Title: Mus musculus Lmbrd1 (Lysosomal cobalamin transport escort protein LMBD1)

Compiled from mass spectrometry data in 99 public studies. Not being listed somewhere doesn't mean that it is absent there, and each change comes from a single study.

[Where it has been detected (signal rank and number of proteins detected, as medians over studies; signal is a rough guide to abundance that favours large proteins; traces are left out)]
- Hepa 1-6 cells: rank 1600 of 7800 (1 study)
- superior mesenteric artery: rank 1000 of 2400 (1 study)
- liver sinusoidal endothelial cells: rank 1700 of 6500 (1 study)
- spinal cord stem cell cultures: rank 2000 of 7700 (1 study)
- liver-recruited macrophages: rank 1700 of 4600 (1 study)
- pulmonary artery smooth muscle cells: rank 1400 of 2200 (1 study)
- spinal cord macrophages: rank 2700 of 8400 (1 study)
- B cells: rank 2500 of 6000 (1 study)
- cancer-associated fibroblasts: rank 2400 of 5500 (1 study)
- pancreatic islets: rank 3000 of 8500 (2 studies, 2400 to 3700)
- cultured microglia: rank 2800 of 7000 (1 study)
- BV-2 cells: rank 3000 of 8100 (1 study)
- C2C12 cells: rank 2900 of 7200 (1 study)
- mast cells: rank 2800 of 6600 (1 study)
- osteoclasts: rank 2100 of 3500 (1 study)
- visceral adipose tissue: rank 3300 of 8700 (1 study)
- microglia: rank 3200 of 7200 (4 studies, 1600 to 4200)
- primary neurons: rank 3600 of 9200 (1 study)
- hippocampal neurons: rank 3200 of 7300 (2 studies, 3000 to 3400)
- subcutaneous adipose tissue: rank 3600 of 8700 (1 study)
- colon epithelium (Mus musculus with Citrobacter rodentium): rank 3100 of 6300 (1 study)
- pericytes: rank 2800 of 5000 (1 study)
- IMG microglial cells: rank 3400 of 7700 (2 studies, 3100 to 3800)
- bone marrow-derived macrophages: rank 3200 of 6400 (4 studies, 2100 to 4000)
- brain: rank 3300 of 6900 (3 studies, 2600 to 5300)
- prefrontal cortex: rank 2900 of 5100 (1 study)
- hepatocytes: rank 3000 of 5300 (2 studies, 2400 to 3500)
- lung: rank 3300 of 6300 (4 studies, 1700 to 5100)
- NIH-3T3 cells: rank 3400 of 6800 (1 study)
- dorsal root ganglion: rank 3700 of 7900 (3 studies, 3700 to 4800)
- corpus callosum: rank 2900 of 4500 (1 study)
- primary myoblasts: rank 2800 of 4100 (1 study)
- gonadal white adipocytes: rank 3800 of 7600 (1 study)
- brain endothelial cells: rank 3800 of 7200 (1 study)
- hippocampus: rank 3600 of 6700 (4 studies, 3000 to 4200)
- muscle stem cells: rank 3500 of 5900 (2 studies, 3200 to 3700)
- podocytes: rank 3900 of 7400 (1 study)
- primary hepatocytes: rank 3300 of 4900 (2 studies, 3200 to 3400)
- colon epithelial cells: rank 4000 of 6800 (1 study)
- embryonic fibroblasts: rank 3900 of 6400 (3 studies, 3900 to 5100)
- cortex: rank 4000 of 6700 (1 study)
- pancreas: rank 4400 of 7900 (1 study)
- subcutaneous white adipose tissue: rank 4100 of 6900 (2 studies, 3800 to 4500)
- liver: rank 4700 of 8600 (4 studies, 2200 to 5800)
- kidney glomerulus: rank 4800 of 8800 (1 study)
- small intestine: rank 4200 of 6900 (1 study)
- CD8+ T cells: rank 4600 of 7800 (2 studies, 4500 to 4700)
- hematopoietic progenitor cells: rank 4300 of 6600 (1 study)
- Neuro-2a cells: rank 4500 of 7200 (2 studies, 4500 to 4600)
- forebrain: rank 4800 of 7600 (1 study)
- striatum: rank 4900 of 7800 (1 study)
- ML-1 cells: rank 4700 of 7100 (1 study)
- round spermatids: rank 4800 of 7000 (1 study)
- intestinal epithelial cells: rank 4900 of 7300 (1 study)
- thalamus: rank 5400 of 8800 (1 study)
- spermatocytes: rank 4800 of 7000 (1 study)
- fibroblasts: rank 5300 of 7900 (1 study)
- testis: rank 5400 of 8400 (1 study)

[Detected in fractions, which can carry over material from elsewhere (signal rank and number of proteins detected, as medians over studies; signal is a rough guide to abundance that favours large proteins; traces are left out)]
- B16-F1R2 cells, extracellular vesicles: rank 140 of 1500 (1 study)
- B16-F10 cells, extracellular vesicles: rank 140 of 1400 (2 studies, 94 to 200)
- B16-F1 cells, extracellular vesicles: rank 170 of 1500 (1 study)
- bone marrow-derived dendritic cells, phagosomes: rank 400 of 2300 (1 study)
- Melan-A cells, extracellular vesicles: rank 240 of 830 (1 study)
- bone marrow-derived macrophages, phagosomes: rank 460 of 2100 (1 study)
- RAW264.7 cells, phagosomes: rank 770 of 2800 (1 study)
- brain endothelial cells, extracellular vesicles: rank 1100 of 4900 (1 study)

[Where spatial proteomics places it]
- lysosome: E14TG2a cells

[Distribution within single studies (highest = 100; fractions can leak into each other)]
- cultured microglia 100, BV-2 cells 85, microglia 29
- hippocampus 100, cerebellum 76, cerebral cortex 46

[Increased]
- membrane fraction of bone marrow cells from INR leukemic mice co-cultured with bone marrow endothelial cells | Compound 27 Elovl1 inhibitor (7 days) vs vehicle | 1.6× (n=3)
- brain of C57BL/6J mice | 4 weeks vs 1 week of age | 1.7× (n=9)
- primary CD4+ T cells from mice transduced with an empty vector | CD3/CD28 activation for 24 h vs non-stimulated, empty vector | 1.7× (n=4)
- primary CD4+ T cells from mice transduced with an empty vector | CD3/CD28 activation for 48 h vs non-stimulated, empty vector | 2.3× (n=4)
- corpus callosum of mice | lysolecithin lesion at 7 dpi vs no injection | 1.5× (n=4)
- mouse embryonic fibroblasts and early iPSC colonies during reprogramming with Yamanaka factors | CYLD-deficient vs wild-type, day 3 of reprogramming | 2× (n=3)
- mouse CCE embryonic stem cells | Lsd1 knockout vs wild type | 1.5× (n=4)
- hippocampus of adult mice | trichostatin A vs DMSO vehicle, in type 2 diabetic mice | 5.8× (n=5)
- mini-gut organoids grown from mouse Lgr5+ intestinal stem cells in Matrigel | differentiated enterocyte-like state (Wnt inhibition with IWP-2) vs crypt-like state (Wnt stimulation with CHIR99021) | 2.4× (n=3)
- mini-gut organoids grown in Matrigel from mouse Lgr5+ intestinal stem cells | differentiated (Wnt inhibition, IWP-2) vs crypt-like (Wnt stimulation, CHIR99021) | 2.6× (n=3)
- cultured primary mouse mast cells | IL-4 vs untreated | 1.5× (n=4)
- cultured primary mouse mast cells | IgE and IL-4 vs untreated | 2.2× (n=4)
- mouse embryonic fibroblast (MEF) cells | osmotic stress (sucrose 450 mosm/L, 24 h) vs control medium, both Bpgm knockdown | 6.2× (n=5)
- pancreas of mice | cerulein-induced acute pancreatitis vs sham | 1.6× (n=6)
- sorted male germ cells from mouse testis | round spermatids vs late diplotene spermatocytes | quantified only in Round spermatids (n=3)
- sorted male germ cells from mouse testis | zygotene vs leptotene spermatocytes | 2× (n=3)
- spleen of C57BL/6J mice | 8 weeks vs 4 weeks of age | 1.6× (n=10)

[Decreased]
- primary B cells from mouse lymph nodes, activated in culture | LPS + IL-4 stimulation vs naive | 8.8× (n=3)
- primary B cells from mouse lymph nodes | activated vs naive | 2.8× (n=3)
- CD19+ B cells sorted from lymph nodes of adult C57BL/6 mice | LPS and IL-4 (24 h) vs naive | 1.7× (n=3)
- B cells purified from lymph nodes of adult C57BL/6 mice | anti-CD40 (40 h) vs naive | 2.6× (n=3)
- B cells purified from lymph nodes of adult C57BL/6 mice | anti-IgM (40 h) vs naive | 6.4× (n=3)
- B cells purified from lymph nodes of adult C57BL/6 mice | anti-IgM + anti-CD40 + IL-4 (40 h) vs naive | 4.5× (n=3)
- B cells purified from lymph nodes of adult C57BL/6 mice | anti-IgM + IL-4 (40 h) vs naive | 3.5× (n=3)
- mouse embryonic fibroblasts and early iPSC colonies during reprogramming with Yamanaka factors | day 3 vs day 0 of reprogramming, CYLD-deficient | 1.7× (n=3)
- mouse CCE embryonic stem cells | wild-type LSD1 rescue vs Lsd1 knockout | 1.5× (n=4)
- mouse CCE embryonic stem cells | catalytic-mutant LSD1 (A540E/K662A) rescue vs Lsd1 knockout | 1.4× (n=4)
- hippocampus of adult mice | type 2 diabetes (DMSO vehicle) vs healthy control | 5.3× (n=4)
- mouse MBEC4 brain microvascular endothelial cells | low arginine vs normal arginine medium, both with DMSO | 1.6× (n=3)
- subcutaneous white adipose tissue of adult male C57BL/6 mice | high-fat diet in low responders vs control diet | 1.8× (n=5)
- superior mesenteric artery of 14-week-old mice | smooth muscle-specific LRP1 knockout vs wild type | quantified only in wild type (n=4)

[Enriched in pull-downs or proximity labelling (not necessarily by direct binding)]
- anti-HA pull-downs from homozygous VPS35 D620N knock-in mouse embryonic fibroblasts | LysoTag lysosome IP vs mock IP | 8.1× (n=6)
- biotinylated proteins captured from hippocampal CA1 pyramidal neurons of mice | PSD95 intrabody-TurboID vs control TurboID, AppNL-G-F mice, 1 month | quantified only in APP 1m PSD95 (n=4)
- anti-HA lysosome immunoprecipitates from mouse Neuro-2a neuroblastoma cells | TMEM192-3xHA anti-HA LysoIP vs untagged background, cells without human APOE | 14× (n=3)
- anti-HA lysosome immunoprecipitates from mouse Neuro-2a neuroblastoma cells | TMEM192-3xHA anti-HA LysoIP vs untagged background, cells expressing human APOE3 | 100× (n=3)
- anti-HA lysosome immunoprecipitates from mouse Neuro-2a neuroblastoma cells | TMEM192-3xHA anti-HA LysoIP vs untagged background, cells expressing human APOE4 | 63× (n=3)

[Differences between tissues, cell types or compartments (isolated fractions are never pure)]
- extracellular vesicles from mouse 4T1 breast cancer cells | MoVes vs small EVs | 3× lower (n=3)
- Mus musculus | brain capillary fraction vs whole brain lysate | 2.7× higher (n=4)

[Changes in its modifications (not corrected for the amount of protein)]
- S528 phosphorylation (Q8K0B2): cortex of 4-6 week-old mice | TrkC D240A;D242A knock-in vs wild type | 1.4× higher (n=4)